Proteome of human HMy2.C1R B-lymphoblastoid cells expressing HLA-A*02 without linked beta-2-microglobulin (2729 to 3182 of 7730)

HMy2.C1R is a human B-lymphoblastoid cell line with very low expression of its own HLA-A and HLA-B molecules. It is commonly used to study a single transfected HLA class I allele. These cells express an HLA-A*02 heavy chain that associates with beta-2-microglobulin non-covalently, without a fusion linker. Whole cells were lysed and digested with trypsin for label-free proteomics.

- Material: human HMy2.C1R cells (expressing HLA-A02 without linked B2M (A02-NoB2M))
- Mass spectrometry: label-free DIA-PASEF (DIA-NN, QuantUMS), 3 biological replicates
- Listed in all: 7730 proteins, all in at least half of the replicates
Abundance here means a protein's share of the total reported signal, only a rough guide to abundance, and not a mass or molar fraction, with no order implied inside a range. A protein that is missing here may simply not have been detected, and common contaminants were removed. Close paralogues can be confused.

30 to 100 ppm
Gene	Protein
AAAS	Aladin
AACS	Acetoacetyl-CoA synthetase
AAMP	Angio-associated migratory cell protein
ABRAXAS2	BRISC complex subunit Abraxas 2
ACAD9	Complex I assembly factor ACAD9, mitochondrial
ACAP2	Arf-GAP with coiled-coil, ANK repeat and PH domain-containing protein 2
ACOT8	Acyl-coenzyme A thioesterase 8
ACSF2	Medium-chain acyl-CoA ligase ACSF2, mitochondrial
ADD1	Alpha-adducin
AFDN	Afadin
AGPAT5	1-acyl-sn-glycerol-3-phosphate acyltransferase epsilon
ALDH1L1	Cytosolic 10-formyltetrahydrofolate dehydrogenase
ALDH6A1	Methylmalonate-semialdehyde/malonate-semialdehyde dehydrogenase [acylating], mitochondrial
ALG6	Dolichyl pyrophosphate Man9GlcNAc2 alpha-1,3-glucosyltransferase
ANAPC7	Anaphase-promoting complex subunit 7
ANKRD17	Ankyrin repeat domain-containing protein 17
ANKRD28	Serine/threonine-protein phosphatase 6 regulatory ankyrin repeat subunit A
AP2A2	AP-2 complex subunit alpha-2
AP3S1	AP-3 complex subunit sigma-1
APOL2	Apolipoprotein L2
APOOL	MICOS complex subunit MIC27
AQR	RNA helicase aquarius
ARFIP1	Arfaptin-1
ARHGAP15	Rho GTPase-activating protein 15
ARHGAP25	Rho GTPase-activating protein 25
ARHGAP45	Rho GTPase-activating protein 45
ARHGEF18	Rho guanine nucleotide exchange factor 18
ARL2BP	ADP-ribosylation factor-like protein 2-binding protein
ARMC10	Armadillo repeat-containing protein 10
ARPP19	cAMP-regulated phosphoprotein 19
ATG7	Ubiquitin-like modifier-activating enzyme ATG7
ATP6V0D1	V-type proton ATPase subunit d 1
ATP6V1C1	V-type proton ATPase subunit C 1
ATP6V1H	V-type proton ATPase subunit H
ATXN2	Ataxin-2
BCAS2	Pre-mRNA-splicing factor SPF27
BIN1	Myc box-dependent-interacting protein 1
BIN3	Bridging integrator 3
BLK	Tyrosine-protein kinase Blk
BRCC3	Lys-63-specific deubiquitinase BRCC36
BRMS1	Breast cancer metastasis-suppressor 1
BROX	BRO1 domain-containing protein BROX
C12orf57	Protein C10
CAMK1D	Calcium/calmodulin-dependent protein kinase type 1D
CAMK4	Calcium/calmodulin-dependent protein kinase type IV
CARMIL2	Capping protein, Arp2/3 and myosin-I linker protein 2
CASP7	Caspase-7
CASP8	Caspase-8
CBS	Cystathionine beta-synthase
CC2D1A	Coiled-coil and C2 domain-containing protein 1A
CCNA2	Cyclin-A2
CCS	Copper chaperone for superoxide dismutase
CCT6B	T-complex protein 1 subunit zeta-2
CCZ1B/CCZ1	Vacuolar fusion protein CCZ1 homolog B
CD2BP2	CD2 antigen cytoplasmic tail-binding protein 2
CD300A	CMRF35-like molecule 8
CD46	Membrane cofactor protein
CD47	Leukocyte surface antigen CD47
CD63	CD63 antigen
CDC40	Pre-mRNA-processing factor 17
CDK4	Cyclin-dependent kinase 4
CELF1	CUGBP Elav-like family member 1
CFAP20	Cilia- and flagella-associated protein 20
CGGBP1	CGG triplet repeat-binding protein 1
CHAF1B	Chromatin assembly factor 1 subunit B
CHCHD4	Mitochondrial intermembrane space import and assembly protein 40
CHMP2B	Charged multivesicular body protein 2b
CHMP3	Charged multivesicular body protein 3
CHRAC1	Chromatin accessibility complex protein 1
CHUK	Inhibitor of nuclear factor kappa-B kinase subunit alpha
CIAO2A	Cytosolic iron-sulfur assembly component 2A
CIAO2B	Cytosolic iron-sulfur assembly component 2B
CIAO3	Cytosolic iron-sulfur assembly component 3
CLGN	Calmegin
CLPB	Mitochondrial disaggregase
CLPX	ATP-dependent clpX-like chaperone, mitochondrial
CMC2	COX assembly mitochondrial protein 2 homolog
CNNM4	Metal transporter CNNM4
CNP	2',3'-cyclic-nucleotide 3'-phosphodiesterase
COA3	Cytochrome c oxidase assembly factor 3 homolog, mitochondrial
COA4	Cytochrome c oxidase assembly factor 4 homolog, mitochondrial
COG2	Conserved oligomeric Golgi complex subunit 2
COG4	Conserved oligomeric Golgi complex subunit 4
COG5	Conserved oligomeric Golgi complex subunit 5
COG7	Conserved oligomeric Golgi complex subunit 7
COQ8A	Atypical kinase COQ8A, mitochondrial
CPSF1	Cleavage and polyadenylation specificity factor subunit 1
CPSF2	Cleavage and polyadenylation specificity factor subunit 2
CPT2	Carnitine O-palmitoyltransferase 2, mitochondrial
CR2	Complement receptor type 2
CREB1	Cyclic AMP-responsive element-binding protein 1
CSNK1A1	Casein kinase I isoform alpha
CTDP1	RNA polymerase II subunit A C-terminal domain phosphatase
CTU1	Cytoplasmic tRNA 2-thiolation protein 1
CWF19L1	CWF19-like protein 1
CYB5R1	NADH-cytochrome b5 reductase 1
CYLD	Ubiquitin carboxyl-terminal hydrolase CYLD
CYP20A1	Cytochrome P450 20A1
DBT	Lipoamide acyltransferase component of branched-chain alpha-keto acid dehydrogenase complex, mitochondrial
DCAF13	DDB1- and CUL4-associated factor 13
DCTN4	Dynactin subunit 4
DDX19B	ATP-dependent RNA helicase DDX19B
DDX31	ATP-dependent DNA helicase DDX31
DDX41	Probable ATP-dependent RNA helicase DDX41
DENND2D	DENN domain-containing protein 2D
DHODH	Dihydroorotate dehydrogenase (quinone), mitochondrial
DHX16	Pre-mRNA-splicing factor ATP-dependent RNA helicase DHX16
DNAJC17	DnaJ homolog subfamily C member 17
DNAJC3	DnaJ homolog subfamily C member 3
DPF2	Zinc finger protein ubi-d4
DPH2	2-(3-amino-3-carboxypropyl)histidine synthase subunit 2
DTX3L	E3 ubiquitin-protein ligase DTX3L
DYNC1LI2	Cytoplasmic dynein 1 light intermediate chain 2
DYNLT3	Dynein light chain Tctex-type 3
EDC3	Enhancer of mRNA-decapping protein 3
EEFSEC	Selenocysteine-specific elongation factor
EHD4	EH domain-containing protein 4
EI24	Etoposide-induced protein 2.4 homolog
EIF2AK4	eIF-2-alpha kinase GCN2
ERG28	Ergosterol biosynthetic protein 28 homolog
ERGIC2	Endoplasmic reticulum-Golgi intermediate compartment protein 2
ERLIN1	Erlin-1
ERMP1	Endoplasmic reticulum metallopeptidase 1
ESF1	ESF1 homolog
ETFDH	Electron transfer flavoprotein-ubiquinone oxidoreductase, mitochondrial
FABP6	Gastrotropin
FAM114A2	Protein FAM114A2
FAM204A	Protein FAM204A
FBXL18	F-box/LRR-repeat protein 18
FBXO22	F-box only protein 22
FCF1	rRNA-processing protein FCF1 homolog
FDX1	Adrenodoxin, mitochondrial
FHIP2A	FHF complex subunit HOOK interacting protein 2A
FKBP15	FK506-binding protein 15
FLAD1	FAD synthase
FMR1	Fragile X messenger ribonucleoprotein 1
FN3KRP	Ketosamine-3-kinase
FOXRED1	FAD-dependent oxidoreductase domain-containing protein 1
FRG1	Protein FRG1
FRYL	Protein furry homolog-like
GABPA	GA-binding protein alpha chain
GAK	Cyclin-G-associated kinase
GBA1	Lysosomal acid glucosylceramidase
GCSAM	Germinal center-associated signaling and motility protein
GET4	Golgi to ER traffic protein 4 homolog
GGH	Gamma-glutamyl hydrolase
GIGYF2	GRB10-interacting GYF protein 2
GLB1	Beta-galactosidase
GMPR	GMP reductase 1
GNG5/GNG5B	Guanine nucleotide-binding protein G(I)/G(S)/G(O) subunit gamma-5
GNL1	Guanine nucleotide-binding protein-like 1
GOLGA3	Golgin subfamily A member 3
GOLPH3	Golgi phosphoprotein 3
GRSF1	G-rich sequence factor 1
GTF2H2	General transcription factor IIH subunit 2
GTF3C5	General transcription factor 3C polypeptide 5
GTPBP10	GTP-binding protein 10
GYS1	Glycogen [starch] synthase, muscle
HABP4	Intracellular hyaluronan-binding protein 4
HAUS5	HAUS augmin-like complex subunit 5
HCCS	Holocytochrome c-type synthase
HDAC7	Histone deacetylase 7
HELLS	Lymphoid-specific helicase
HEXA	Beta-hexosaminidase subunit alpha
HLA-B	HLA class I histocompatibility antigen, B alpha chain
HS1BP3	HCLS1-binding protein 3
HSF1	Heat shock factor protein 1
HSP90AB4P	Putative heat shock protein HSP 90-beta 4
HSPBP1	Hsp70-binding protein 1
IFIH1	Interferon-induced helicase C domain-containing protein 1
IKBIP	Inhibitor of nuclear factor kappa-B kinase-interacting protein
ILVBL	2-hydroxyacyl-CoA lyase 2
IMPACT	Protein IMPACT
IQSEC1	IQ motif and SEC7 domain-containing protein 1
IRF5	Interferon regulatory factor 5
ITGB5	Integrin beta-5
ITM2C	Integral membrane protein 2C
JMJD6	Bifunctional arginine demethylase and lysyl-hydroxylase JMJD6
JUNB	Transcription factor JunB
KDM3B	Lysine-specific demethylase 3B
KIF22	Kinesin-like protein KIF22
KIFAP3	Kinesin-associated protein 3
KIN	DNA/RNA-binding protein KIN17
KRT18	Keratin, type I cytoskeletal 18
L2HGDH	L-2-hydroxyglutarate dehydrogenase, mitochondrial
LAPTM5	Lysosomal-associated transmembrane protein 5
LCMT1	Leucine carboxyl methyltransferase 1
LENG9	Leukocyte receptor cluster member 9
LEO1	RNA polymerase-associated protein LEO1
LPCAT3	Lysophospholipid acyltransferase 5
LRCH1	Leucine-rich repeat and calponin homology domain-containing protein 1
LRRC8A	Volume-regulated anion channel subunit LRRC8A
LTV1	Protein LTV1 homolog
LUC7L	Putative RNA-binding protein Luc7-like 1
LZIC	Protein LZIC
MAK16	Protein MAK16 homolog
MAN2C1	Alpha-mannosidase 2C1
MAP2K7	Dual specificity mitogen-activated protein kinase kinase 7
MAP7D1	MAP7 domain-containing protein 1
MAPKAPK2	MAP kinase-activated protein kinase 2
MDN1	Midasin
MED30	Mediator of RNA polymerase II transcription subunit 30
MEST	Mesoderm-specific transcript homolog protein
METTL1	tRNA (guanine-N(7)-)-methyltransferase
METTL3	N(6)-adenosine-methyltransferase catalytic subunit METTL3
MFF	Mitochondrial fission factor
MIOS	GATOR2 complex protein MIOS
MLKL	Mixed lineage kinase domain-like protein
MMUT	Methylmalonyl-CoA mutase, mitochondrial
MOB4	MOB-like protein phocein
MOSPD2	Motile sperm domain-containing protein 2
MRGBP	MRG/MORF4L-binding protein
MRPL10	Large ribosomal subunit protein uL10m
MRPL13	Large ribosomal subunit protein uL13m
MRPL30	Large ribosomal subunit protein uL30m
MRPL40	Large ribosomal subunit protein mL40
MRPL51	Large ribosomal subunit protein mL51
MRPL52	Large ribosomal subunit protein mL52
MRPL53	Large ribosomal subunit protein mL53
MRPS11	Small ribosomal subunit protein uS11m
MRPS14	Small ribosomal subunit protein uS14m
MRPS17	Small ribosomal subunit protein uS17m
MRPS18A	Large ribosomal subunit protein mL66
MRPS25	Small ribosomal subunit protein mS25
MRPS30	Large ribosomal subunit protein mL65
MRPS33	Small ribosomal subunit protein mS33
MRPS5	Small ribosomal subunit protein uS5m
MRRF	Ribosome-recycling factor, mitochondrial
MT-CO1	Cytochrome c oxidase subunit 1
MTOR	Serine/threonine-protein kinase mTOR
MTPAP	Poly(A) RNA polymerase, mitochondrial
MVK	Mevalonate kinase
MX2	Interferon-induced GTP-binding protein Mx2
NCOA7	Nuclear receptor coactivator 7
NCOR1	Nuclear receptor corepressor 1
NDC1	Nucleoporin NDC1
NDUFA10	NADH dehydrogenase [ubiquinone] 1 alpha subcomplex subunit 10, mitochondrial
NDUFA12	NADH dehydrogenase [ubiquinone] 1 alpha subcomplex subunit 12
NDUFA6	NADH dehydrogenase [ubiquinone] 1 alpha subcomplex subunit 6
NDUFA7	NADH dehydrogenase [ubiquinone] 1 alpha subcomplex subunit 7
NDUFB1	NADH dehydrogenase [ubiquinone] 1 beta subcomplex subunit 1
NEK7	Serine/threonine-protein kinase Nek7
NEK9	Serine/threonine-protein kinase Nek9
NENF	Neudesin
NFYA	Nuclear transcription factor Y subunit alpha
NGDN	Neuroguidin
NIBAN1	Protein Niban 1
NINJ2	Ninjurin-2
NIT1	Deaminated glutathione amidase
NMI	N-myc-interactor
NOL7	U3 small nucleolar RNA-associated protein NOL7
NOL9	Polynucleotide 5'-hydroxyl-kinase NOL9
NOP53	Ribosome biogenesis protein NOP53
NUDT3	Diphosphoinositol polyphosphate phosphohydrolase 1
NUDT4B	Diphosphoinositol polyphosphate phosphohydrolase NUDT4B
NUP107	Nuclear pore complex protein Nup107
NVL	Nuclear valosin-containing protein-like
NXF1	Nuclear RNA export factor 1
OCIAD2	OCIA domain-containing protein 2
ORC4	Origin recognition complex subunit 4
OSBPL8	Oxysterol-binding protein-related protein 8
OSGEP	tRNA N6-adenosine threonylcarbamoyltransferase
PALS2	Protein PALS2
PANK4	4'-phosphopantetheine phosphatase
PARG	Poly(ADP-ribose) glycohydrolase
PARP9	Protein mono-ADP-ribosyltransferase PARP9
PARS2	Probable proline--tRNA ligase, mitochondrial
PAWR	PRKC apoptosis WT1 regulator protein
PAXBP1	PAX3- and PAX7-binding protein 1
PBXIP1	Pre-B-cell leukemia transcription factor-interacting protein 1
PCBD1	Pterin-4-alpha-carbinolamine dehydratase
PCBD2	Pterin-4-alpha-carbinolamine dehydratase 2
PEX19	Peroxisomal biogenesis factor 19
PHF10	PHD finger protein 10
PHF5A	PHD finger-like domain-containing protein 5A
PHF6	PHD finger protein 6
PIP5K1C	Phosphatidylinositol 4-phosphate 5-kinase type-1 gamma
PITPNA	Phosphatidylinositol transfer protein alpha isoform
PLD3	5'-3' exonuclease PLD3
PLEKHA2	Pleckstrin homology domain-containing family A member 2
PLXNB2	Plexin-B2
PMS2	Mismatch repair endonuclease PMS2
PNKP	Bifunctional polynucleotide phosphatase/kinase
PNPLA6	Patatin-like phospholipase domain-containing protein 6
POGLUT1	Protein O-glucosyltransferase 1
POLD3	DNA polymerase delta subunit 3
POLE3	DNA polymerase epsilon subunit 3
POLE4	DNA polymerase epsilon subunit 4
POLR1C	DNA-directed RNA polymerases I and III subunit RPAC1
POLR2C	DNA-directed RNA polymerase II subunit RPB3
POLR2D	DNA-directed RNA polymerase II subunit RPB4
POLR2I	DNA-directed RNA polymerase II subunit RPB9
POLR2J	DNA-directed RNA polymerase II subunit RPB11-a
POLR3F	DNA-directed RNA polymerase III subunit RPC6
POLR3G	DNA-directed RNA polymerase III subunit RPC7
POMP	Proteasome maturation protein
POP4	Ribonuclease P protein subunit p29
POU2F1	POU domain, class 2, transcription factor 1
PPIP5K2	Inositol hexakisphosphate and diphosphoinositol-pentakisphosphate kinase 2
PPP1R3D	Protein phosphatase 1 regulatory subunit 3D
PPP1R9B	Neurabin-2
PPP6R3	Serine/threonine-protein phosphatase 6 regulatory subunit 3
PPWD1	Peptidylprolyl isomerase domain and WD repeat-containing protein 1
PRCP	Lysosomal Pro-X carboxypeptidase
PREX1	Phosphatidylinositol 3,4,5-trisphosphate-dependent Rac exchanger 1 protein
PRKCE	Protein kinase C epsilon type
PRP4K	Serine/threonine-protein kinase PRP4 homolog
PRRC2A	Protein PRRC2A
PRRC2C	Protein PRRC2C
PTGR3	Prostaglandin reductase 3
PUM2	Pumilio homolog 2
PUS7	Pseudouridylate synthase 7 homolog
QSOX2	Sulfhydryl oxidase 2
RAB22A	Ras-related protein Rab-22A
RAB4B	Ras-related protein Rab-4B
RABEP2	Rab GTPase-binding effector protein 2
RACGAP1	Rac GTPase-activating protein 1
RAD9A	Cell cycle checkpoint control protein RAD9A
RALGAPB	Ral GTPase-activating protein subunit beta
RASA1	Ras GTPase-activating protein 1
RASSF2	Ras association domain-containing protein 2
RASSF4	Ras association domain-containing protein 4
RBM10	RNA-binding protein 10
RBM15	RNA-binding protein 15
REXO2	Oligoribonuclease, mitochondrial
RFX5	DNA-binding protein RFX5
RGS19	Regulator of G-protein signaling 19
RGS3	Regulator of G-protein signaling 3
RHEB	GTP-binding protein Rheb
RHOT2	Mitochondrial Rho GTPase 2
RNASEH2B	Ribonuclease H2 subunit B
RNF214	RING finger protein 214
RNGTT	mRNA-capping enzyme
RPE	Ribulose-phosphate 3-epimerase
RPTOR	Regulatory-associated protein of mTOR
RRAS2	Ras-related protein R-Ras2
RRP15	RRP15-like protein
RRP7A	Ribosomal RNA-processing protein 7 homolog A
RSBN1	Lysine-specific demethylase 9
RTF1	RNA polymerase-associated protein RTF1 homolog
RTN4IP1	NAD(P)H oxidoreductase RTN4IP1, mitochondrial
RUSF1	RUS family member 1
RWDD1	RWD domain-containing protein 1
SCLY	Selenocysteine lyase
SCO1	Protein SCO1 homolog, mitochondrial
SDHD	Succinate dehydrogenase [ubiquinone] cytochrome b small subunit, mitochondrial
SELENOH	Selenoprotein H
SENP3	Sentrin-specific protease 3
SEPTIN5	Septin-5
SETX	Probable helicase senataxin
SFT2D1	Vesicle transport protein SFT2A
SGPL1	Sphingosine-1-phosphate lyase 1
SH3BP1	SH3 domain-binding protein 1
SHC1	SHC-transforming protein 1
SLC25A17	Peroxisomal membrane protein PMP34
SLFN11	Schlafen family member 11
SMAP	Small acidic protein
SMAP2	Stromal membrane-associated protein 2
SMARCAD1	SWI/SNF-related matrix-associated actin-dependent regulator of chromatin subfamily A containing DEAD/H box 1
SMC6	Structural maintenance of chromosomes protein 6
SMG9	Nonsense-mediated mRNA decay factor SMG9
SMN1	Survival motor neuron protein
SMNDC1	Survival of motor neuron-related-splicing factor 30
SNAPIN	SNARE-associated protein Snapin
SNF8	Vacuolar-sorting protein SNF8
SNTB2	Beta-2-syntrophin
SNUPN	Snurportin-1
SNX12	Sorting nexin-12
SNX17	Sorting nexin-17
SNX27	Sorting nexin-27
SPATS2L	SPATS2-like protein
SPC24	Kinetochore protein Spc24
SPC25	Kinetochore protein Spc25
SPNS1	Protein spinster homolog 1
SPOUT1	28S rRNA (uridine-N(3))-methyltransferase
SQLE	Squalene monooxygenase
SRPK1	SRSF protein kinase 1
SS18	Protein SSXT
STAT2	Signal transducer and activator of transcription 2
STK17B	Serine/threonine-protein kinase 17B
STK33	Serine/threonine-protein kinase 33
STRN	Striatin
STRN4	Striatin-4
STUB1	E3 ubiquitin-protein ligase CHIP
STX18	Syntaxin-18
STXBP1	Syntaxin-binding protein 1
SUCLG2	Succinate--CoA ligase [GDP-forming] subunit beta, mitochondrial
SURF1	Surfeit locus protein 1
SZRD1	SUZ RNA-binding domain-containing
TAB1	TGF-beta-activated kinase 1 and MAP3K7-binding protein 1
TAF7	Transcription initiation factor TFIID subunit 7
TATDN1	Deoxyribonuclease TATDN1
TBC1D24	TBC1 domain family member 24
TBC1D4	TBC1 domain family member 4
TBCE	Tubulin-specific chaperone E
TFIP11	Tuftelin-interacting protein 11
TIFA	TRAF-interacting protein with FHA domain-containing protein A
TLE5	TLE family member 5
TMED4	Transmembrane emp24 domain-containing protein 4
TMEM106B	Transmembrane protein 106B
TMEM109	Voltage-gated monoatomic cation channel TMEM109
TMEM160	Transmembrane protein 160
TMEM245	Transmembrane protein 245
TMEM38A	Trimeric intracellular cation channel type A
TMX2	Thioredoxin-related transmembrane protein 2
TNFAIP8	Tumor necrosis factor alpha-induced protein 8
TNIK	TRAF2 and NCK-interacting protein kinase
TOMM20	Mitochondrial import receptor subunit TOM20 homolog
TP53BP1	TP53-binding protein 1
TRABD	TraB domain-containing protein
TRAPPC4	Trafficking protein particle complex subunit 4
TRAPPC5	Trafficking protein particle complex subunit 5
TRIR	Telomerase RNA component interacting RNase
TRMT10C	tRNA methyltransferase 10 homolog C
TRMT11	tRNA (guanine(10)-N(2))-methyltransferase TRMT11
TRMT2A	tRNA (uracil-5-)-methyltransferase homolog A
TSEN2	tRNA-splicing endonuclease subunit Sen2
TSR2	Pre-rRNA-processing protein TSR2 homolog
TST	Thiosulfate sulfurtransferase
TUBGCP3	Gamma-tubulin complex component 3
TXLNG	Gamma-taxilin
TYW3	tRNA wybutosine-synthesizing protein 3 homolog
UBAC1	Ubiquitin-associated domain-containing protein 1
UBE2J1	Ubiquitin-conjugating enzyme E2 J1
UBE2Q1	Ubiquitin-conjugating enzyme E2 Q1
UBL5	Ubiquitin-like protein 5
UBR5	E3 ubiquitin-protein ligase UBR5
UQCC1	Ubiquinol-cytochrome c reductase complex assembly factor 1
URB2	Unhealthy ribosome biogenesis protein 2 homolog
USE1	Vesicle transport protein USE1
USP11	Ubiquitin carboxyl-terminal hydrolase 11
USP15	Ubiquitin carboxyl-terminal hydrolase 15
USP28	Ubiquitin carboxyl-terminal hydrolase 28
USP36	Ubiquitin carboxyl-terminal hydrolase 36
UTP3	Something about silencing protein 10
UXT	Protein UXT
VAMP2	Vesicle-associated membrane protein 2
VIRMA	Protein virilizer homolog
VPS33A	Vacuolar protein sorting-associated protein 33A
VPS36	Vacuolar protein-sorting-associated protein 36
VRK3	Serine/threonine-protein kinase VRK3
WAPL	Wings apart-like protein homolog
WDFY4	WD repeat- and FYVE domain-containing protein 4
WDR4	tRNA (guanine-N(7)-)-methyltransferase non-catalytic subunit WDR4
WDR74	WD repeat-containing protein 74
WIPF1	WAS/WASL-interacting protein family member 1
WTAP	Pre-mRNA-splicing regulator WTAP
XAB2	Pre-mRNA-splicing factor SYF1
XPO4	Exportin-4
YIF1A	Protein YIF1A
YIPF5	Protein YIPF5
ZC3H18	Zinc finger CCCH domain-containing protein 18
ZFYVE19	Abscission/NoCut checkpoint regulator
ZNF622	Cytoplasmic 60S subunit biogenesis factor ZNF622